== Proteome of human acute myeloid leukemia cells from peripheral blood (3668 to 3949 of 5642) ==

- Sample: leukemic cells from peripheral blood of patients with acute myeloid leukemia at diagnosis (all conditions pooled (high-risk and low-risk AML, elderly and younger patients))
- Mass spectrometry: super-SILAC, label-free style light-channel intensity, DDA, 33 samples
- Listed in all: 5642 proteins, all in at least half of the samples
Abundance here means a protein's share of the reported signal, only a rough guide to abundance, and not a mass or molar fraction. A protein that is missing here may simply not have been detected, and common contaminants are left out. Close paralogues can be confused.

IMP4 (U3 small nucleolar ribonucleoprotein protein IMP4): 8.2 ppm, found in 30 of 33; TRMT61A (tRNA (adenine(58)-N(1))-methyltransferase catalytic subunit TRMT61A): 8.2 ppm; MLKL (Mixed lineage kinase domain-like protein): 8.2 ppm; WDR74 (WD repeat-containing protein 74): 8.2 ppm; PHF2 (Lysine-specific demethylase PHF2): 8.1 ppm; YIF1B (Protein YIF1B): 8.1 ppm; UAP1L1 (UDP-N-acetylhexosamine pyrophosphorylase-like protein 1): 8.1 ppm; TRAPPC11 (Trafficking protein particle complex subunit 11): 8.1 ppm, found in 31 of 33; INTS8 (Integrator complex subunit 8): 8.1 ppm, found in 32 of 33; MGLL (Monoglyceride lipase): 8.1 ppm, found in 21 of 33; FYTTD1 (UAP56-interacting factor): 8.1 ppm; KLHL22 (Kelch-like protein 22): 8.1 ppm, found in 17 of 33; SIGMAR1 (Sigma non-opioid intracellular receptor 1): 8.1 ppm, found in 32 of 33; ZNF592 (Zinc finger protein 592): 8.1 ppm; SCAF1 (Splicing factor, arginine/serine-rich 19): 8.1 ppm; FAR1 (Fatty acyl-CoA reductase 1): 8.1 ppm; CARD9 (Caspase recruitment domain-containing protein 9): 8.1 ppm; MRPS12 (Small ribosomal subunit protein uS12m): 8.1 ppm, found in 32 of 33; THEM6 (Protein THEM6): 8.1 ppm, found in 32 of 33; IRF5 (Interferon regulatory factor 5): 8.1 ppm, found in 32 of 33; ZMYND8 (MYND-type zinc finger-containing chromatin reader ZMYND8): 8.1 ppm; PRAME (Melanoma antigen preferentially expressed in tumors): 8.1 ppm, found in 30 of 33; SHMT1 (Serine hydroxymethyltransferase, cytosolic): 8 ppm, found in 32 of 33; TRABD (TraB domain-containing protein): 8 ppm; ALG10B/ALG10 (Dol-P-Glc:Glc(2)Man(9)GlcNAc(2)-PP-Dol alpha-1,2-glucosyltransferase): 8 ppm; C8orf82 (UPF0598 protein C8orf82): 8 ppm.
FBXO22 (F-box only protein 22): 8 ppm, found in 32 of 33; CDK2AP1/CDK2AP2 (Cyclin-dependent kinase 2-associated protein 1): 8 ppm; VIPAS39 (Spermatogenesis-defective protein 39 homolog): 8 ppm; RALGAPA2 (Ral GTPase-activating protein subunit alpha-2): 7.9 ppm; PON2 (Serum paraoxonase/arylesterase 2): 7.9 ppm, found in 27 of 33; HAAO (3-hydroxyanthranilate 3,4-dioxygenase): 7.9 ppm, found in 30 of 33; SLC7A5 (Large neutral amino acids transporter small subunit 1): 7.9 ppm; ACOX3 (Peroxisomal acyl-coenzyme A oxidase 3): 7.9 ppm; POLR2I (DNA-directed RNA polymerase II subunit RPB9): 7.9 ppm, found in 32 of 33; TRAPPC4 (Trafficking protein particle complex subunit 4): 7.9 ppm; FKBP11 (Peptidyl-prolyl cis-trans isomerase FKBP11): 7.8 ppm, found in 31 of 33; ORC4 (Origin recognition complex subunit 4): 7.8 ppm; STK39 (STE20/SPS1-related proline-alanine-rich protein kinase): 7.8 ppm, found in 32 of 33; DST (Dystonin): 7.8 ppm; PAXBP1 (PAX3- and PAX7-binding protein 1): 7.8 ppm, found in 32 of 33; TRAPPC5 (Trafficking protein particle complex subunit 5): 7.8 ppm; SNX18 (Sorting nexin-18): 7.8 ppm, found in 32 of 33; BCL2 (Apoptosis regulator Bcl-2): 7.8 ppm; IRF2BP1 (Interferon regulatory factor 2-binding protein 1): 7.8 ppm; CD163 (Scavenger receptor cysteine-rich type 1 protein M130): 7.8 ppm, found in 17 of 33; PDXP (Chronophin): 7.8 ppm, found in 32 of 33; ANKRD28 (Serine/threonine-protein phosphatase 6 regulatory ankyrin repeat subunit A): 7.8 ppm; CLYBL (Citramalyl-CoA lyase, mitochondrial): 7.8 ppm, found in 32 of 33; CD99 (CD99 antigen): 7.8 ppm, found in 26 of 33; CHMP1A (Charged multivesicular body protein 1a): 7.8 ppm, found in 32 of 33; PPP1R21 (Protein phosphatase 1 regulatory subunit 21): 7.8 ppm, found in 32 of 33.
TRIP11 (Thyroid receptor-interacting protein 11): 7.8 ppm, found in 32 of 33; GTF3A (Transcription factor IIIA): 7.7 ppm; OSBPL9 (Oxysterol-binding protein-related protein 9): 7.7 ppm; MRPL32 (Large ribosomal subunit protein bL32m): 7.7 ppm; SLC27A4 (Long-chain fatty acid transport protein 4): 7.7 ppm; COA6 (Cytochrome c oxidase assembly factor 6 homolog): 7.7 ppm, found in 32 of 33; GABARAPL2 (Gamma-aminobutyric acid receptor-associated protein-like 2): 7.7 ppm; SMARCD1 (SWI/SNF-related matrix-associated actin-dependent regulator of chromatin subfamily D member 1): 7.7 ppm; ALDH7A1 (Alpha-aminoadipic semialdehyde dehydrogenase): 7.7 ppm, found in 20 of 33; MRPL23 (Large ribosomal subunit protein uL23m): 7.7 ppm; MRPS16 (Small ribosomal subunit protein bS16m): 7.7 ppm; TRPV2 (Transient receptor potential cation channel subfamily V member 2): 7.7 ppm, found in 32 of 33; TMEM97 (Sigma intracellular receptor 2): 7.7 ppm; DOCK5 (Dedicator of cytokinesis protein 5): 7.7 ppm, found in 32 of 33; LYRM7 (Complex III assembly factor LYRM7): 7.7 ppm, found in 32 of 33; ARMC6 (Armadillo repeat-containing protein 6): 7.7 ppm; TAF10 (Transcription initiation factor TFIID subunit 10): 7.7 ppm; MYEF2 (Myelin expression factor 2): 7.7 ppm; FAM20B (Glycosaminoglycan xylosylkinase): 7.7 ppm; UTP11 (Probable U3 small nucleolar RNA-associated protein 11): 7.7 ppm; PPAN (Suppressor of SWI4 1 homolog): 7.7 ppm, found in 32 of 33; RNF13 (E3 ubiquitin-protein ligase RNF13): 7.7 ppm, found in 32 of 33; RETREG3 (Reticulophagy regulator 3): 7.7 ppm, found in 31 of 33; CCZ1/CCZ1B (Vacuolar fusion protein CCZ1 homolog): 7.7 ppm, found in 32 of 33; DDB2 (DNA damage-binding protein 2): 7.6 ppm, found in 31 of 33; BAG2 (BAG family molecular chaperone regulator 2): 7.6 ppm.
RRP15 (RRP15-like protein): 7.6 ppm; BPNT2 (Golgi-resident adenosine 3',5'-bisphosphate 3'-phosphatase): 7.6 ppm; CASP4 (Caspase-4): 7.6 ppm, found in 30 of 33; LZTFL1 (Leucine zipper transcription factor-like protein 1): 7.6 ppm; PDCL3 (Phosducin-like protein 3): 7.6 ppm; LRRFIP2 (Leucine-rich repeat flightless-interacting protein 2): 7.6 ppm, found in 32 of 33; HIRIP3 (HIRA-interacting protein 3): 7.6 ppm; SEC11C (Signal peptidase complex catalytic subunit SEC11C): 7.6 ppm; UBE4B (Ubiquitin conjugation factor E4 B): 7.6 ppm; COQ7 (NADPH-dependent 3-demethoxyubiquinone 3-hydroxylase, mitochondrial): 7.5 ppm, found in 32 of 33; CYRIA (CYFIP-related Rac1 interactor A): 7.5 ppm, found in 28 of 33; SYAP1 (Synapse-associated protein 1): 7.5 ppm; GOLM2 (Protein GOLM2): 7.5 ppm; RBBP9 (Serine hydrolase RBBP9): 7.5 ppm, found in 32 of 33; ABLIM3 (Actin-binding LIM protein 3): 7.5 ppm, found in 31 of 33; MEAF6 (Chromatin modification-related protein MEAF6): 7.5 ppm; OTUD6B (Deubiquitinase OTUD6B): 7.5 ppm; ANAPC5 (Anaphase-promoting complex subunit 5): 7.5 ppm; VPS41 (Vacuolar protein sorting-associated protein 41 homolog): 7.5 ppm; HMGN5 (High mobility group nucleosome-binding domain-containing protein 5): 7.5 ppm, found in 30 of 33; STXBP5 (Syntaxin-binding protein 5): 7.5 ppm, found in 31 of 33; ITSN2 (Intersectin-2): 7.5 ppm, found in 31 of 33; SCRN1 (Secernin-1): 7.4 ppm, found in 22 of 33; SAP130 (Histone deacetylase complex subunit SAP130): 7.4 ppm, found in 32 of 33; MEN1 (Menin): 7.4 ppm; MFSD1 (Lysosomal dipeptide transporter MFSD1): 7.4 ppm, found in 29 of 33.
SLFN11 (Schlafen family member 11): 7.4 ppm, found in 30 of 33; RSBN1 (Lysine-specific demethylase 9): 7.4 ppm; SCAMP4 (Secretory carrier-associated membrane protein 4): 7.4 ppm, found in 32 of 33; AP1S1 (AP-1 complex subunit sigma-1A): 7.4 ppm; MAP7D1 (MAP7 domain-containing protein 1): 7.4 ppm, found in 30 of 33; PSTPIP1 (Proline-serine-threonine phosphatase-interacting protein 1): 7.4 ppm, found in 30 of 33; SAAL1 (Protein SAAL1): 7.4 ppm; MRPL57 (Large ribosomal subunit protein mL63): 7.4 ppm; SLC25A40 (Mitochondrial glutathione transporter SLC25A40): 7.4 ppm; PRKD2 (Serine/threonine-protein kinase D2): 7.4 ppm, found in 32 of 33; PARP9 (Protein mono-ADP-ribosyltransferase PARP9): 7.4 ppm, found in 31 of 33; CLK3 (Dual specificity protein kinase CLK3): 7.4 ppm; TAF9 (Transcription initiation factor TFIID subunit 9): 7.4 ppm; ANKS1A (Ankyrin repeat and SAM domain-containing protein 1A): 7.3 ppm; METTL13 (eEF1A lysine and N-terminal methyltransferase): 7.3 ppm; CD46 (Membrane cofactor protein): 7.3 ppm; PTP4A2/PTP4A1 (Protein tyrosine phosphatase type IVA 2): 7.3 ppm; CBR4 (3-oxoacyl-[acyl-carrier-protein] reductase): 7.3 ppm, found in 32 of 33; DUSP23 (Dual specificity protein phosphatase 23): 7.3 ppm, found in 31 of 33; FAM98A (Protein FAM98A): 7.3 ppm; INTS11 (Integrator complex subunit 11): 7.3 ppm; FOXRED1 (FAD-dependent oxidoreductase domain-containing protein 1): 7.3 ppm; RFX1 (MHC class II regulatory factor RFX1): 7.3 ppm; DIP2B (Disco-interacting protein 2 homolog B): 7.3 ppm; SAMD9L (Sterile alpha motif domain-containing protein 9-like): 7.3 ppm; LMF2 (Lipase maturation factor 2): 7.3 ppm, found in 32 of 33.
CSTF2T (Cleavage stimulation factor subunit 2 tau variant): 7.3 ppm, found in 30 of 33; PRKAB1 (5'-AMP-activated protein kinase subunit beta-1): 7.3 ppm; SNF8 (Vacuolar-sorting protein SNF8): 7.3 ppm, found in 32 of 33; MCFD2 (Multiple coagulation factor deficiency protein 2): 7.2 ppm; GPATCH8 (G patch domain-containing protein 8): 7.2 ppm; STX8 (Syntaxin-8): 7.2 ppm, found in 31 of 33; DCAF1 (DDB1- and CUL4-associated factor 1): 7.2 ppm; AHSP (Alpha-hemoglobin-stabilizing protein): 7.2 ppm, found in 19 of 33; UBE2G1 (Ubiquitin-conjugating enzyme E2 G1): 7.2 ppm; ZNF598 (E3 ubiquitin-protein ligase ZNF598): 7.2 ppm; MT-ND1 (NADH-ubiquinone oxidoreductase chain 1): 7.2 ppm, found in 28 of 33; MED15 (Mediator of RNA polymerase II transcription subunit 15): 7.2 ppm; ERCC5 (DNA excision repair protein ERCC-5): 7.2 ppm; NCK1 (SH2/SH3 adapter protein NCK1): 7.2 ppm, found in 32 of 33; SLC1A4 (Neutral amino acid transporter A): 7.2 ppm; GATD1 (Glutamine amidotransferase-like class 1 domain-containing protein 1): 7.2 ppm; NHLRC2 (NHL repeat-containing protein 2): 7.2 ppm, found in 32 of 33; DCTD (Deoxycytidylate deaminase): 7.2 ppm, found in 32 of 33; PRIM1 (DNA primase small subunit): 7.2 ppm; DCAKD (Dephospho-CoA kinase domain-containing protein): 7.1 ppm; ASF1A (Histone chaperone ASF1A): 7.1 ppm, found in 31 of 33; GBP2 (Guanylate-binding protein 2): 7.1 ppm, found in 27 of 33; MED12 (Mediator of RNA polymerase II transcription subunit 12): 7.1 ppm, found in 32 of 33; MT1X/MT1G/MT2A/… (Metallothionein-1X): 7.1 ppm; HSP90AB4P (Putative heat shock protein HSP 90-beta 4): 7.1 ppm, found in 29 of 33; HS2ST1 (Heparan sulfate 2-O-sulfotransferase 1): 7.1 ppm, found in 32 of 33.
ZMYM2 (Zinc finger MYM-type protein 2): 7.1 ppm; COX20 (Cytochrome c oxidase assembly protein COX20, mitochondrial): 7.1 ppm, found in 31 of 33; DDX20 (Probable ATP-dependent RNA helicase DDX20): 7.1 ppm; PXN (Paxillin): 7.1 ppm, found in 30 of 33; CTNND1 (Catenin delta-1): 7.1 ppm, found in 31 of 33; SBF1 (Myotubularin-related protein 5): 7.1 ppm; FCAR (Immunoglobulin alpha Fc receptor): 7.1 ppm, found in 19 of 33; TAF5 (Transcription initiation factor TFIID subunit 5): 7.1 ppm; ICAM2 (Intercellular adhesion molecule 2): 7.1 ppm; CNOT6L/CNOT6 (CCR4-NOT transcription complex subunit 6-like): 7 ppm, found in 32 of 33; GSK3B (Glycogen synthase kinase-3 beta): 7 ppm, found in 32 of 33; SMC5 (Structural maintenance of chromosomes protein 5): 7 ppm; USP19 (Ubiquitin carboxyl-terminal hydrolase 19): 7 ppm; REEP4 (Receptor expression-enhancing protein 4): 7 ppm; PHKG2 (Phosphorylase b kinase gamma catalytic chain, liver/testis isoform): 7 ppm, found in 32 of 33; GTF2H4 (General transcription factor IIH subunit 4): 7 ppm; VPS51 (Vacuolar protein sorting-associated protein 51 homolog): 7 ppm; SUDS3 (Sin3 histone deacetylase corepressor complex component SDS3): 7 ppm; ALKBH5 (RNA demethylase ALKBH5): 7 ppm; STAU2 (Double-stranded RNA-binding protein Staufen homolog 2): 7 ppm; PHF14 (PHD finger protein 14): 7 ppm; PTPN2 (Tyrosine-protein phosphatase non-receptor type 2): 7 ppm; EPN1 (Epsin-1): 7 ppm, found in 31 of 33; TOR1AIP2 (Torsin-1A-interacting protein 2): 7 ppm; MAD2L1 (Mitotic spindle assembly checkpoint protein MAD2A): 6.9 ppm; ZCCHC3 (Zinc finger CCHC domain-containing protein 3): 6.9 ppm.
RBMS1/RBMS2 (RNA-binding motif, single-stranded-interacting protein 1): 6.9 ppm, found in 29 of 33; EHBP1 (EH domain-binding protein 1): 6.9 ppm, found in 32 of 33; TATDN1 (Deoxyribonuclease TATDN1): 6.9 ppm, found in 30 of 33; MARK2 (Serine/threonine-protein kinase MARK2): 6.9 ppm, found in 32 of 33; MYD88 (Myeloid differentiation primary response protein MyD88): 6.9 ppm, found in 32 of 33; MTHFD2 (Bifunctional methylenetetrahydrofolate dehydrogenase/cyclohydrolase, mitochondrial): 6.9 ppm; TBC1D24 (TBC1 domain family member 24): 6.9 ppm; MRPL10 (Large ribosomal subunit protein uL10m): 6.9 ppm; MRPS18A (Large ribosomal subunit protein mL66): 6.9 ppm; GDAP2 (Ganglioside-induced differentiation-associated protein 2): 6.9 ppm; PIP4P1 (Type 1 phosphatidylinositol 4,5-bisphosphate 4-phosphatase): 6.9 ppm, found in 32 of 33; SGK3 (Serine/threonine-protein kinase Sgk3): 6.9 ppm; MRPS15 (Small ribosomal subunit protein uS15m): 6.9 ppm, found in 31 of 33; DNAAF5 (Dynein axonemal assembly factor 5): 6.9 ppm; SDK2 (Protein sidekick-2): 6.9 ppm, found in 25 of 33; CBR3 (Carbonyl reductase [NADPH] 3): 6.8 ppm, found in 24 of 33; AGO3 (Protein argonaute-3): 6.8 ppm, found in 23 of 33; IL6ST (Interleukin-6 receptor subunit beta): 6.8 ppm, found in 25 of 33; SRPK2 (SRSF protein kinase 2): 6.8 ppm; DOLPP1 (Dolichyldiphosphatase 1): 6.8 ppm; TMEM63A (Mechanosensitive cation channel TMEM63A): 6.8 ppm, found in 31 of 33; BORCS7 (BLOC-1-related complex subunit 7): 6.8 ppm, found in 24 of 33; TMF1 (TATA element modulatory factor): 6.8 ppm; WAC (WW domain-containing adapter protein with coiled-coil): 6.8 ppm; ARIH2 (E3 ubiquitin-protein ligase ARIH2): 6.8 ppm, found in 31 of 33; CALD1 (Caldesmon): 6.8 ppm, found in 28 of 33.
SLC39A11 (Zinc transporter ZIP11): 6.8 ppm; ARMH3 (Armadillo-like helical domain-containing protein 3): 6.8 ppm; GGPS1 (Geranylgeranyl pyrophosphate synthase): 6.8 ppm, found in 32 of 33; SMARCA1 (SWI/SNF-related matrix-associated actin-dependent regulator of chromatin subfamily A member 1): 6.8 ppm, found in 29 of 33; ZNF280C (Zinc finger protein 280C): 6.7 ppm, found in 32 of 33; UBE2Z (Ubiquitin-conjugating enzyme E2 Z): 6.7 ppm; ZNF346 (Zinc finger protein 346): 6.7 ppm; TRIM56 (E3 ubiquitin-protein ligase TRIM56): 6.7 ppm; ORC5 (Origin recognition complex subunit 5): 6.7 ppm; BIN1 (Myc box-dependent-interacting protein 1): 6.7 ppm, found in 28 of 33; CLEC12A (C-type lectin domain family 12 member A): 6.7 ppm, found in 22 of 33; TAPBPL (Tapasin-related protein): 6.7 ppm, found in 28 of 33; CNOT10 (CCR4-NOT transcription complex subunit 10): 6.7 ppm; TTC4 (Tetratricopeptide repeat protein 4): 6.7 ppm, found in 30 of 33; MARCKSL1 (MARCKS-related protein): 6.7 ppm, found in 29 of 33; HMOX1 (Heme oxygenase 1): 6.7 ppm, found in 23 of 33; MIER1 (Mesoderm induction early response protein 1): 6.7 ppm, found in 32 of 33; CAMK1 (Calcium/calmodulin-dependent protein kinase type 1): 6.7 ppm; RAB24 (Ras-related protein Rab-24): 6.7 ppm, found in 32 of 33; CMPK2 (UMP-CMP kinase 2, mitochondrial): 6.7 ppm, found in 30 of 33; GATM (Glycine amidinotransferase, mitochondrial): 6.6 ppm, found in 26 of 33; ENPP4 (Bis(5'-adenosyl)-triphosphatase ENPP4): 6.6 ppm, found in 31 of 33; DTD1 (D-aminoacyl-tRNA deacylase 1): 6.6 ppm; TBP/TBPL2 (TATA-box-binding protein): 6.6 ppm, found in 26 of 33; WDR44 (WD repeat-containing protein 44): 6.6 ppm, found in 32 of 33; VRK3 (Serine/threonine-protein kinase VRK3): 6.6 ppm.
XPO4 (Exportin-4): 6.6 ppm; CEBPB (CCAAT/enhancer-binding protein beta): 6.6 ppm, found in 23 of 33; MMTAG2 (Multiple myeloma tumor-associated protein 2): 6.6 ppm; NVL (Nuclear valosin-containing protein-like): 6.6 ppm; SLC15A4 (Solute carrier family 15 member 4): 6.6 ppm, found in 30 of 33; GOLT1B (Vesicle transport protein GOT1B): 6.6 ppm, found in 31 of 33; BORCS6 (BLOC-1-related complex subunit 6): 6.6 ppm; CEPT1 (Choline/ethanolaminephosphotransferase 1): 6.6 ppm, found in 31 of 33; DOP1B (Protein DOP1B): 6.5 ppm, found in 30 of 33; PYCR1 (Pyrroline-5-carboxylate reductase 1, mitochondrial): 6.5 ppm; CHURC1 (Protein Churchill): 6.5 ppm; STX10 (Syntaxin-10): 6.5 ppm; NSD3 (Histone-lysine N-methyltransferase NSD3): 6.5 ppm; CST3 (Cystatin-C): 6.5 ppm, found in 27 of 33; SLC35A3 (UDP-N-acetylglucosamine transporter): 6.5 ppm, found in 32 of 33; RAB4A (Ras-related protein Rab-4A): 6.5 ppm; MRPS6 (Small ribosomal subunit protein bS6m): 6.5 ppm; KIF4A (Chromosome-associated kinesin KIF4A): 6.5 ppm, found in 32 of 33; CGAS (Cyclic GMP-AMP synthase): 6.5 ppm; POLG2 (DNA polymerase subunit gamma-2): 6.5 ppm; HACD2 (Very-long-chain (3R)-3-hydroxyacyl-CoA dehydratase 2): 6.5 ppm, found in 30 of 33; THG1L (Probable tRNA(His) guanylyltransferase): 6.5 ppm; ERBIN (Erbin): 6.5 ppm; MTIF3 (Translation initiation factor IF-3, mitochondrial): 6.4 ppm, found in 31 of 33; ANAPC1 (Anaphase-promoting complex subunit 1): 6.4 ppm; UBE2J1 (Ubiquitin-conjugating enzyme E2 J1): 6.4 ppm.
NDUFAF7 (Protein arginine methyltransferase NDUFAF7, mitochondrial): 6.4 ppm, found in 31 of 33; SH2D3C (SH2 domain-containing protein 3C): 6.4 ppm, found in 28 of 33; MASP1 (Mannan-binding lectin serine protease 1): 6.4 ppm, found in 26 of 33; THBS4 (Thrombospondin-4): 6.4 ppm, found in 30 of 33; LGALS8 (Galectin-8): 6.4 ppm; HELZ (Probable helicase with zinc finger domain): 6.4 ppm, found in 32 of 33; BLTP3A (Bridge-like lipid transfer protein family member 3A): 6.4 ppm, found in 28 of 33; CEP250 (Centrosome-associated protein CEP250): 6.4 ppm, found in 30 of 33; RDH13 (Retinol dehydrogenase 13): 6.3 ppm, found in 32 of 33; PRKCA (Protein kinase C alpha type): 6.3 ppm, found in 28 of 33; ADAM29 (Disintegrin and metalloproteinase domain-containing protein 29): 6.3 ppm, found in 19 of 33; RBM34 (RNA-binding protein 34): 6.3 ppm; MIDEAS (Mitotic deacetylase-associated SANT domain protein): 6.3 ppm, found in 31 of 33; TRAPPC12 (Trafficking protein particle complex subunit 12): 6.3 ppm, found in 31 of 33; SPG7 (Mitochondrial inner membrane m-AAA protease component paraplegin): 6.3 ppm; SIRT5 (NAD-dependent protein deacylase sirtuin-5, mitochondrial): 6.3 ppm; MIEN1 (Migration and invasion enhancer 1): 6.3 ppm; MED20 (Mediator of RNA polymerase II transcription subunit 20): 6.3 ppm, found in 32 of 33; HOMER3 (Homer protein homolog 3): 6.3 ppm, found in 31 of 33; DNMT3A (DNA (cytosine-5)-methyltransferase 3A): 6.3 ppm, found in 32 of 33; BNIP1 (Vesicle transport protein SEC20): 6.3 ppm, found in 32 of 33; CC2D1B (Coiled-coil and C2 domain-containing protein 1B): 6.2 ppm, found in 31 of 33.